Title: Proteins of early endosomes immunopurified from human HEK293 cells (rows 1–242 of 3637)

HEK293 cells expressing Flag-tagged EEA1, a Rab5 effector that marks early endosomes, were gently homogenized, and intact endosomes were captured from the postnuclear supernatant with anti-Flag magnetic beads. The endosomes were released with Flag peptide and pelleted. Their native protein complexes were then separated by blue native gel electrophoresis, and the gel lanes were cut into slices for mass spectrometry. Summing signal across the slices gives the protein content of the purified organelles.

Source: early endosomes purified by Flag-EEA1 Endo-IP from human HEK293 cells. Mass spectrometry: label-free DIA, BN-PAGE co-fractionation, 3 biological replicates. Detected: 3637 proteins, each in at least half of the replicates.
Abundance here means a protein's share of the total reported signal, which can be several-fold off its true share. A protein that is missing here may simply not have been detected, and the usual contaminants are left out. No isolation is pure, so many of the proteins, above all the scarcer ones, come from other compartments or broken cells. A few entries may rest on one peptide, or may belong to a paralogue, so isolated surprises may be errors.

1. RAB14 – Ras-related protein Rab-14 — 4.9%, known location: recycling endosome and early endosome membrane
2. EEA1 – Early endosome antigen 1 — 2.5%, known location: cytoplasm and early endosome membrane
3. TFRC – Transferrin receptor protein 1 — 2%, known location: cell membrane and melanosome
4. RAB5A/RAB5B – Ras-related protein Rab-5A — 2%, known location: cell membrane and early endosome membrane
5. UBA52 – Ubiquitin-ribosomal protein eL40 fusion protein — 1.8%
6. RAB7A – Ras-related protein Rab-7a — 1.6%, known location: cytoplasmic vesicle and phagosome membrane
7. STX7 – Syntaxin-7 — 1.4%, known location: early endosome membrane
8. IGF2R – Cation-independent mannose-6-phosphate receptor — 1.3%, known location: Golgi and endosome membrane
9. RAB5C – Ras-related protein Rab-5C — 1.1%, known location: cell membrane and early endosome membrane
10. M6PR – Cation-dependent mannose-6-phosphate receptor — 1.1%, known location: lysosome
11. TSPAN3 – Tetraspanin-3 — 1.1%, known location: membrane
12. RAB11B – Ras-related protein Rab-11B — 1.1%, known location: recycling endosome membrane and cytoplasmic vesicle
13. LAMP1 – Lysosome-associated membrane glycoprotein 1 — 1%, known location: lysosome and endosome membrane
14. RAB15 – Ras-related protein Rab-15 — 0.9%, known location: cell membrane
15. VAMP3 – Vesicle-associated membrane protein 3 — 0.9%, known location: early endosome membrane and recycling endosome membrane
16. RAB5B – Ras-related protein Rab-5B — 0.81%, known location: cell membrane and early endosome membrane
17. PLP2 – Proteolipid protein 2 — 0.81%, known location: membrane
18. LNPEP – Leucyl-cystinyl aminopeptidase — 0.79%, known location: cell membrane and secreted
19. PLD3 – 5'-3' exonuclease PLD3 — 0.76%, known location: endoplasmic reticulum and lysosome
20. RAB2A – Ras-related protein Rab-2A — 0.74%, known location: endoplasmic reticulum and melanosome
21. RAB4A – Ras-related protein Rab-4A — 0.72%, known location: membrane and cytoplasm
22. VAMP7 – Vesicle-associated membrane protein 7 — 0.7%, known location: cytoplasmic vesicle and secretory vesicle membrane
23. CD63 – CD63 antigen — 0.64%, known location: cell membrane and lysosome
24. ATP1A1 – Sodium/potassium-transporting ATPase subunit alpha-1 — 0.61%, known location: cell membrane and basolateral cell membrane
25. SYNGR1 – Synaptogyrin-1 — 0.59%, known location: cytoplasmic vesicle and secretory vesicle
26. ATP6V0A1 – V-type proton ATPase 116 kDa subunit a 1 — 0.57%, known location: cytoplasmic vesicle and clathrin-coated vesicle membrane
27. PPT1 – Palmitoyl-protein thioesterase 1 — 0.54%, known location: lysosome and secreted
28. SLC7A1 – High affinity cationic amino acid transporter 1 — 0.54%, known location: cell membrane
29. TMEM123 – Porimin — 0.52%, known location: membrane
30. RAP1A – Ras-related protein Rap-1A — 0.52%, known location: cell membrane and cytoplasm
31. GGH – Gamma-glutamyl hydrolase — 0.5%, known location: secreted and extracellular space
32. ARL8B – ADP-ribosylation factor-like protein 8B — 0.5%, known location: late endosome membrane and lysosome
33. LAMTOR1 – Ragulator complex protein LAMTOR1 — 0.5%, known location: lysosome and late endosome membrane
34. POTEJ/ACTB/ACTA2/… – POTE ankyrin domain family member J — 0.48%
35. APP – Amyloid-beta precursor protein — 0.48%, known location: cell membrane and membrane
36. SCAMP3 – Secretory carrier-associated membrane protein 3 — 0.45%, known location: membrane
37. SPNS1 – Protein spinster homolog 1 — 0.44%
38. STX12 – Syntaxin-12 — 0.44%, known location: endosome membrane and Golgi
39. HSPA1A/HSPA1B – Heat shock 70 kDa protein 1A — 0.44%, known location: cytoplasm and nucleus
40. VTI1B – Vesicle transport through interaction with t-SNAREs homolog 1B — 0.42%, known location: early endosome membrane and late endosome membrane
41. SLC6A15 – Sodium-dependent neutral amino acid transporter B(0)AT2 — 0.41%, known location: membrane
42. SCAMP1 – Secretory carrier-associated membrane protein 1 — 0.41%, known location: Golgi and recycling endosome membrane
43. CTSD – Cathepsin D — 0.39%, known location: lysosome and melanosome
44. ACTB/ACTA2/ACTG1/… – Actin, cytoplasmic 1 — 0.39%, known location: cytoplasm and cytoskeleton
45. LAMP2 – Lysosome-associated membrane glycoprotein 2 — 0.39%, known location: lysosome and endosome membrane
46. ATP6V0D1 – V-type proton ATPase subunit d 1 — 0.39%, known location: membrane and lysosome
47. STX8 – Syntaxin-8 — 0.38%, known location: membrane
48. RAC1 – Ras-related C3 botulinum toxin substrate 1 — 0.38%, known location: cell membrane and melanosome
49. RAB25/RAB11B – Ras-related protein Rab-25 — 0.38%, known location: cell membrane and cytoplasmic vesicle
50. SYPL1 – Synaptophysin-like protein 1 — 0.37%, known location: cytoplasmic vesicle membrane and melanosome
51. DGKH – Diacylglycerol kinase eta — 0.36%
52. RAB9A/RAB9B – Ras-related protein Rab-9A — 0.36%, known location: cell membrane and endoplasmic reticulum
53. NAPA – Alpha-soluble NSF attachment protein — 0.35%, known location: cell membrane
54. NCSTN – Nicastrin — 0.35%, known location: membrane and cytoplasmic vesicle membrane
55. SCARB2 – Lysosome membrane protein 2 — 0.35%, known location: lysosome
56. APLP2 – Amyloid beta precursor like protein 2 — 0.35%, known location: cell membrane and nucleus
57. ATP6V1B2 – V-type proton ATPase subunit B, brain isoform — 0.33%, known location: apical cell membrane and melanosome
58. GNAI3/GNAO1 – Guanine nucleotide-binding protein G(i) subunit alpha-3 — 0.33%, known location: cytoplasm and cell membrane
59. SLC1A5 – Neutral amino acid transporter B(0) — 0.33%, known location: cell membrane and melanosome
60. TMEM30A – Cell cycle control protein 50A — 0.33%, known location: membrane and cell membrane
61. CPVL – Probable serine carboxypeptidase CPVL — 0.32%
62. ATP6AP1 – V-type proton ATPase subunit S1 — 0.32%, known location: endoplasmic reticulum and cytoplasmic vesicle
63. A0A1B0GVF1 – Uncharacterized protein — 0.31%
64. HEXB – Beta-hexosaminidase subunit beta — 0.31%, known location: lysosome and cytoplasmic vesicle
65. PACC1 – Proton-activated chloride channel — 0.31%, known location: cell membrane
66. SYNGR2 – Synaptogyrin-2 — 0.3%, known location: cytoplasmic vesicle membrane and cytoplasmic vesicle
67. CD47 – Leukocyte surface antigen CD47 — 0.3%, known location: cell membrane
68. ACTBL2 – Beta-actin-like protein 2 — 0.28%, known location: cytoplasm and cytoskeleton
69. HSPA6 – Heat shock 70 kDa protein 6 — 0.28%
70. SLC2A1 – Solute carrier family 2, facilitated glucose transporter member 1 — 0.28%, known location: cell membrane and melanosome
71. SHROOM3 – Protein Shroom3 — 0.28%, known location: cell junction and adherens junction
72. GAPDH – Glyceraldehyde-3-phosphate dehydrogenase — 0.27%, known location: cytoplasm and cytosol
73. RAB35 – Ras-related protein Rab-35 — 0.27%, known location: cell membrane and membrane
74. CTSB – Cathepsin B — 0.27%, known location: lysosome and melanosome
75. TMEM9B – Transmembrane protein 9B — 0.25%, known location: lysosome and early endosome membrane
76. TMEM184C – Transmembrane protein 184C — 0.25%, known location: membrane
77. BSG – Basigin — 0.24%, known location: melanosome and cell membrane
78. ECE1 – Endothelin-converting enzyme 1 — 0.24%, known location: cell membrane
79. GNB1/GNB2/GNB4 – Guanine nucleotide-binding protein G(I)/G(S)/G(T) subunit beta-1 — 0.23%
80. GALNT9 – Polypeptide N-acetylgalactosaminyltransferase 9 — 0.23%
81. ATP6V1A – V-type proton ATPase catalytic subunit A — 0.23%, known location: cytoplasm and cytosol
82. CTSC – Dipeptidyl peptidase 1 — 0.23%, known location: lysosome
83. SORL1 – Sortilin-related receptor — 0.23%, known location: Golgi and endosome membrane
84. ABCB1 – ATP-dependent translocase ABCB1 — 0.22%, known location: cell membrane and apical cell membrane
85. CFAP74 – Cilia- and flagella-associated protein 74 — 0.22%, known location: cytoplasm and cytoskeleton
86. TPP1 – Tripeptidyl-peptidase 1 — 0.22%, known location: lysosome and melanosome
87. ATP1B3 – Sodium/potassium-transporting ATPase subunit beta-3 — 0.22%, known location: apical cell membrane and basolateral cell membrane
88. CLTC – Clathrin heavy chain 1 — 0.21%, known location: cytoplasmic vesicle membrane and membrane
89. USP17L3/USP17L5/USP17L15/… – Ubiquitin carboxyl-terminal hydrolase 17-like protein 3 — 0.21%, known location: nucleus and endoplasmic reticulum
90. RAB1B – Ras-related protein Rab-1B — 0.2%, known location: cytoplasm and membrane
91. PI4K2A – Phosphatidylinositol 4-kinase type 2-alpha — 0.2%, known location: Golgi and membrane raft
92. HARS1 – Histidine--tRNA ligase, cytoplasmic — 0.19%, known location: cytoplasm
93. ATP6V1H – V-type proton ATPase subunit H — 0.19%, known location: cytoplasmic vesicle and clathrin-coated vesicle membrane
94. C4A/C4B – Complement C4-A — 0.19%, known location: secreted and synapse
95. WDFY1 – WD repeat and FYVE domain-containing protein 1 — 0.19%, known location: early endosome
96. LRP1 – Prolow-density lipoprotein receptor-related protein 1 — 0.19%, known location: cell membrane and membrane
97. CLCN7 – H(+)/Cl(-) exchange transporter 7 — 0.19%, known location: lysosome
98. TMEM63B – Mechanosensitive cation channel TMEM63B — 0.18%, known location: cell membrane and endoplasmic reticulum
99. STX10 – Syntaxin-10 — 0.18%, known location: Golgi
100. TMEM179B – Transmembrane protein 179B — 0.18%, known location: membrane
101. HLA-G – HLA class I histocompatibility antigen, alpha chain G — 0.18%, known location: cell membrane and endoplasmic reticulum
102. SCAMP2 – Secretory carrier-associated membrane protein 2 — 0.18%, known location: Golgi and recycling endosome membrane
103. PTTG1IP – Pituitary tumor-transforming gene 1 protein-interacting protein — 0.18%, known location: membrane and cytoplasm
104. RAB21 – Ras-related protein Rab-21 — 0.18%, known location: endoplasmic reticulum and Golgi
105. LDHB – L-lactate dehydrogenase B chain — 0.18%, known location: cytoplasm and mitochondrion
106. RAP2A/RAP2B – Ras-related protein Rap-2a — 0.17%, known location: midbody and cell projection
107. SFT2D2 – Vesicle transport protein SFT2B — 0.17%, known location: membrane
108. RAB2B – Ras-related protein Rab-2B — 0.17%, known location: cell membrane and endoplasmic reticulum
109. SNX9 – Sorting nexin-9 — 0.16%, known location: cytoplasmic vesicle membrane and cell membrane
110. SLC16A1 – Monocarboxylate transporter 1 — 0.16%, known location: cell membrane and basolateral cell membrane
111. VPS45 – Vacuolar protein sorting-associated protein 45 — 0.16%, known location: Golgi and endosome membrane
112. STEAP3 – Metalloreductase STEAP3 — 0.16%, known location: endosome membrane
113. GNS – N-acetylglucosamine-6-sulfatase — 0.16%, known location: lysosome
114. RAB1A – Ras-related protein Rab-1A — 0.15%, known location: Golgi and endoplasmic reticulum
115. ATP11B – Phospholipid-transporting ATPase IF — 0.15%, known location: recycling endosome membrane and early endosome
116. SLC38A1 – Sodium-coupled neutral amino acid symporter 1 — 0.15%, known location: cell membrane
117. TPD52L2 – Tumor protein D54 — 0.15%
118. VPS35 – Vacuolar protein sorting-associated protein 35 — 0.15%, known location: cytoplasm and membrane
119. HMOX1 – Heme oxygenase 1 — 0.15%, known location: endoplasmic reticulum
120. HLA-B – HLA class I histocompatibility antigen, B alpha chain — 0.15%, known location: cell membrane and endoplasmic reticulum
121. AGTRAP – Type-1 angiotensin II receptor-associated protein — 0.15%, known location: endoplasmic reticulum and Golgi
122. STARD3NL – STARD3 N-terminal-like protein — 0.15%, known location: late endosome membrane
123. APMAP – Adipocyte plasma membrane-associated protein — 0.15%, known location: membrane
124. CPD – Carboxypeptidase D — 0.15%, known location: cell membrane
125. HEXA – Beta-hexosaminidase subunit alpha — 0.14%, known location: lysosome
126. HGS – Hepatocyte growth factor-regulated tyrosine kinase substrate — 0.14%, known location: cytoplasm and early endosome membrane
127. JAM3 – Junctional adhesion molecule C — 0.14%, known location: cell membrane and cell junction
128. NAPG – Gamma-soluble NSF attachment protein — 0.14%, known location: membrane and Golgi
129. COCH – Cochlin — 0.14%, known location: secreted and extracellular space
130. CD151 – CD151 antigen — 0.14%, known location: cell membrane
131. ACP2 – Lysosomal acid phosphatase — 0.14%, known location: lysosome
132. CLCN5 – H(+)/Cl(-) exchange transporter 5 — 0.14%, known location: Golgi and endosome membrane
133. PSMD3 – 26S proteasome non-ATPase regulatory subunit 3 — 0.14%
134. SEZ6L2 – Seizure 6-like protein 2 — 0.14%, known location: cell membrane and endoplasmic reticulum
135. CLCN3 – H(+)/Cl(-) exchange transporter 3 — 0.14%, known location: early endosome membrane and late endosome membrane
136. LAMTOR4 – Ragulator complex protein LAMTOR4 — 0.14%, known location: lysosome
137. IST1 – IST1 homolog — 0.13%, known location: cytoplasmic vesicle and cytoplasm
138. HSPA8 – Heat shock cognate 71 kDa protein — 0.13%, known location: cytoplasm and melanosome
139. RHOB – Rho-related GTP-binding protein RhoB — 0.13%, known location: late endosome membrane and cell membrane
140. RAB6A – Ras-related protein Rab-6A — 0.13%, known location: Golgi and cytoplasmic vesicle
141. TMEM243 – Transmembrane protein 243 — 0.13%, known location: membrane
142. GLA – Alpha-galactosidase A — 0.13%, known location: lysosome
143. BORCS6 – BLOC-1-related complex subunit 6 — 0.13%, known location: lysosome
144. SLC35F6 – Solute carrier family 35 member F6 — 0.13%, known location: mitochondrion and lysosome
145. SLC3A2 – 4F2 cell-surface antigen heavy chain — 0.13%
146. STOM – Stomatin — 0.12%, known location: cell membrane and cytoplasm
147. ARL8A – ADP-ribosylation factor-like protein 8A — 0.12%, known location: late endosome membrane and lysosome
148. ITM2C – Integral membrane protein 2C — 0.12%, known location: lysosome and cell membrane
149. TMEM63A – Mechanosensitive cation channel TMEM63A — 0.12%, known location: lysosome and early endosome membrane
150. TMEM106B – Transmembrane protein 106B — 0.12%, known location: late endosome membrane and lysosome
151. LIPA – Lysosomal acid lipase/cholesteryl ester hydrolase — 0.12%, known location: lysosome
152. ITGB1 – Integrin beta-1 — 0.12%, known location: cell membrane and cell projection
153. CXADR – Coxsackievirus and adenovirus receptor — 0.12%, known location: cell membrane and basolateral cell membrane
154. CIR1 — 0.12%
155. RAB43 – Ras-related protein Rab-43 — 0.12%, known location: cytoplasmic vesicle and phagosome
156. AP2M1 – AP-2 complex subunit mu — 0.12%, known location: cell membrane and membrane
157. SLC39A1 – Zinc transporter ZIP1 — 0.12%, known location: cell membrane and endoplasmic reticulum
158. DNAJC5 – DnaJ homolog subfamily C member 5 — 0.12%, known location: cytoplasm and cytosol
159. KIAA0319L – Dyslexia-associated protein KIAA0319-like protein — 0.11%, known location: cytoplasmic granule membrane and Golgi
160. CDC42 – Cell division control protein 42 homolog — 0.11%, known location: cell membrane and cytoplasm
161. SLC9A6 – Sodium/hydrogen exchanger 6 — 0.11%, known location: endosome membrane and recycling endosome membrane
162. ATP4A – Potassium-transporting ATPase alpha chain 1 — 0.11%, known location: apical cell membrane
163. RALB – Ras-related protein Ral-B — 0.11%, known location: cell membrane and midbody
164. PRKDC – DNA-dependent protein kinase catalytic subunit — 0.11%, known location: nucleus and nucleolus
165. MOXD1 – DBH-like monooxygenase protein 1 — 0.11%, known location: endoplasmic reticulum
166. ZSCAN18 – Zinc finger and SCAN domain containing 18 — 0.11%
167. AP2S1 – AP-2 complex subunit sigma — 0.11%, known location: cell membrane and membrane
168. VPS26A – Vacuolar protein sorting-associated protein 26A — 0.11%, known location: cytoplasm and endosome membrane
169. ITM2B – Integral membrane protein 2B — 0.11%, known location: Golgi and cell membrane
170. FTH1 – Ferritin heavy chain — 0.11%, known location: cytoplasm and lysosome
171. BST2 – Bone marrow stromal antigen 2 — 0.11%, known location: Golgi and cell membrane
172. GBA1 – Lysosomal acid glucosylceramidase — 0.11%, known location: lysosome
173. SLC18B1 – MFS-type transporter SLC18B1 — 0.11%, known location: cytoplasmic vesicle and secretory vesicle membrane
174. FAM234B – Protein FAM234B — 0.11%, known location: membrane and Golgi
175. ENPP4 – Bis(5'-adenosyl)-triphosphatase ENPP4 — 0.11%, known location: cell membrane
176. SERINC1 – Serine incorporator 1 — 0.11%, known location: endoplasmic reticulum
177. RAB10 – Ras-related protein Rab-10 — 0.11%, known location: cytoplasmic vesicle membrane and Golgi
178. PODXL – Podocalyxin — 0.11%, known location: apical cell membrane and cell projection
179. CLTCL1/CLTC – Clathrin heavy chain 2 — 0.1%, known location: cytoplasmic vesicle membrane and membrane
180. RALA – Ras-related protein Ral-A — 0.1%, known location: cell membrane and cleavage furrow
181. STX6 – Syntaxin-6 — 0.1%, known location: Golgi and recycling endosome membrane
182. ATP6V1E2 – V-type proton ATPase subunit E 2 — 0.1%
183. RAB3D/RAB13/RAB8A/… – Ras-related protein Rab-3D — 0.1%, known location: cell membrane
184. SLC12A9 – Solute carrier family 12 member 9 — 0.1%, known location: cell membrane and lysosome
185. LAMTOR2 – Ragulator complex protein LAMTOR2 — 0.1%, known location: late endosome membrane and lysosome
186. TRIM14 – Tripartite motif-containing protein 14 — 0.1%, known location: mitochondrion and cytoplasmic vesicle
187. TNFRSF10D – Tumor necrosis factor receptor superfamily member 10D — 0.1%, known location: membrane
188. APPL2 – DCC-interacting protein 13-beta — 0.1%, known location: early endosome membrane and nucleus
189. SPG21 – Maspardin — 0.098%, known location: cytoplasm and cytosol
190. ALCAM – CD166 antigen — 0.097%, known location: cell membrane and cell projection
191. SLC25A5/SLC25A6/SLC25A31 – ADP/ATP translocase 2 — 0.096%, known location: mitochondrion and membrane
192. YIPF6 – Protein YIPF6 — 0.095%, known location: Golgi
193. CYP2D7/CYP2D6 – Cytochrome P450 2D7 — 0.094%, known location: membrane and cytoplasm
194. ATP11C – Phospholipid-transporting ATPase IG — 0.094%, known location: cell membrane and endoplasmic reticulum
195. AP2B1 – AP-2 complex subunit beta — 0.093%, known location: cell membrane and membrane
196. HSPD1 – 60 kDa heat shock protein, mitochondrial — 0.093%, known location: mitochondrion
197. STX16 – Syntaxin-16 — 0.092%, known location: Golgi and cytoplasm
198. SNX4 – Sorting nexin-4 — 0.092%, known location: early endosome membrane
199. RPL38 – Large ribosomal subunit protein eL38 — 0.092%, known location: cytoplasm
200. MFGE8 – Lactadherin — 0.091%, known location: membrane and secreted
201. CD1D – Antigen-presenting glycoprotein CD1d — 0.091%, known location: cell membrane and basolateral cell membrane
202. PTGFRN – Prostaglandin F2 receptor negative regulator — 0.091%, known location: endoplasmic reticulum and Golgi
203. STAM – Signal transducing adapter molecule 1 — 0.09%, known location: cytoplasm and early endosome membrane
204. RNF11 – RING finger protein 11 — 0.09%, known location: early endosome and recycling endosome
205. ATP6V1C1 – V-type proton ATPase subunit C 1 — 0.089%, known location: cytoplasmic vesicle and secretory vesicle
206. RAB8A – Ras-related protein Rab-8A — 0.087%, known location: cell membrane and Golgi
207. ATP6V0A2 – V-type proton ATPase 116 kDa subunit a 2 — 0.086%, known location: cell membrane and endosome membrane
208. NSF – Vesicle-fusing ATPase — 0.086%, known location: cytoplasm
209. CPE – Carboxypeptidase E — 0.086%, known location: cytoplasmic vesicle and secretory vesicle
210. SLC38A2 – Sodium-coupled neutral amino acid symporter 2 — 0.086%, known location: cell membrane
211. SLC12A6/SLC12A4 – Solute carrier family 12 member 6 — 0.085%, known location: cell membrane and basolateral cell membrane
212. NAGA – Alpha-N-acetylgalactosaminidase — 0.084%, known location: lysosome
213. EIF4B – Eukaryotic translation initiation factor 4B — 0.084%
214. FRRS1 – Ferric-chelate reductase 1 — 0.083%, known location: membrane
215. ATP1B1 – Sodium/potassium-transporting ATPase subunit beta-1 — 0.082%, known location: cell membrane and apical cell membrane
216. PSEN1/PSEN2 – Presenilin-1 — 0.082%, known location: endoplasmic reticulum and Golgi
217. RUFY2 – RUN and FYVE domain-containing protein 2 — 0.082%, known location: nucleus
218. ATG9A – Autophagy-related protein 9A — 0.082%, known location: preautophagosomal structure membrane and cytoplasmic vesicle
219. APH1A – Gamma-secretase subunit APH-1A — 0.081%, known location: endoplasmic reticulum and Golgi
220. NCAM1 – Neural cell adhesion molecule 1 — 0.081%, known location: cell membrane and secreted
221. NPC1 – NPC intracellular cholesterol transporter 1 — 0.081%, known location: late endosome membrane and lysosome
222. SLC39A14 – Metal cation symporter ZIP14 — 0.081%, known location: cell membrane and apical cell membrane
223. ATP6V1E1 – V-type proton ATPase subunit E 1 — 0.08%, known location: apical cell membrane and cytoplasmic vesicle
224. APOE – Apolipoprotein E — 0.08%, known location: secreted and extracellular space
225. AASS – Alpha-aminoadipic semialdehyde synthase, mitochondrial — 0.078%, known location: mitochondrion
226. EEF1A1/EEF1A2 – Elongation factor 1-alpha 1 — 0.078%, known location: cytoplasm and nucleus
227. ABCA2 – ATP-binding cassette sub-family A member 2 — 0.078%, known location: endosome membrane and lysosome
228. RUFY1 – RUN and FYVE domain-containing protein 1 — 0.078%, known location: early endosome membrane
229. GM2A – Ganglioside GM2 activator — 0.078%, known location: lysosome
230. GNAS – Guanine nucleotide-binding protein G(s) subunit alpha isoforms short — 0.077%, known location: cell membrane
231. TMEM9 – Proton-transporting V-type ATPase complex assembly regulator TMEM9 — 0.077%, known location: lysosome and late endosome membrane
232. TMEM185B – Transmembrane protein 185B — 0.076%, known location: membrane
233. FCGRT – IgG receptor FcRn large subunit p51 — 0.076%, known location: cell membrane and endosome membrane
234. TM9SF2 – Transmembrane 9 superfamily member 2 — 0.075%, known location: endosome membrane and Golgi
235. F11R – Junctional adhesion molecule A — 0.075%, known location: cell junction and tight junction
236. POLR3B – DNA-directed RNA polymerase III subunit RPC2 — 0.075%, known location: nucleus and cytoplasm
237. ATP9A – Probable phospholipid-transporting ATPase IIA — 0.074%, known location: early endosome membrane and recycling endosome membrane
238. OVOS2 — 0.074%
239. SLC29A1 – Equilibrative nucleoside transporter 1 — 0.073%, known location: basolateral cell membrane and apical cell membrane
240. DAGLB – Diacylglycerol lipase-beta — 0.073%, known location: cell membrane
241. ENPEP – Glutamyl aminopeptidase — 0.073%, known location: cell membrane
242. PLBD2 – Putative phospholipase B-like 2 — 0.072%, known location: lysosome

Values are each protein's share of the total signal, not absolute amounts. Rab GTPases of the early and recycling routes (RAB14, RAB5A/B/C, RAB4A, RAB11B) rank at the top, together with endosomal SNAREs (STX7, STX8, STX12, VTI1B, VAMP3, VAMP7) and cycling cargo receptors such as the transferrin receptor and both mannose-6-phosphate receptors. Late endosome and lysosome proteins (RAB7A, LAMP1, LAMP2, CD63, cathepsin D) are also prominent, which may reflect maturing endosomes or co-captured later compartments. EEA1 is the tagged bait, so its rank partly reflects the capture rather than its natural abundance.